# TCDM_09783, Uncharacterized protein, Trypanosoma cruzi

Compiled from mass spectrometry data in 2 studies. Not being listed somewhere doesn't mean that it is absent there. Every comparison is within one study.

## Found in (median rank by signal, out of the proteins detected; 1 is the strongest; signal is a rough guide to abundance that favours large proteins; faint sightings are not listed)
  cultured cells (Trypanosoma cruzi with Rattus norvegicus) | rank 140 of 3100 (1 study)
  cultured cells | rank 550 of 3400 (2 studies, 280 to 820)

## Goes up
  metacyclic trypomastigotes vs epimastigotes — Trypanosoma cruzi Sylvio X10 metacyclic trypomastigotes purified from culture vs Trypanosoma cruzi Sylvio X10 epimastigotes from axenic culture — 1.4x (n=4)
  amastigotes vs epimastigotes — Trypanosoma cruzi Sylvio X10 amastigotes purified from infected H9-C2 cardiomyocyte cultures vs Trypanosoma cruzi Sylvio X10 epimastigotes from axenic culture — 1.6x (n=4)
  cell-derived trypomastigotes vs epimastigotes — Trypanosoma cruzi Sylvio X10 cell culture-derived trypomastigotes from infected H9-C2 cardiomyocyte cultures vs Trypanosoma cruzi Sylvio X10 epimastigotes from axenic culture — 1.3x (n=4)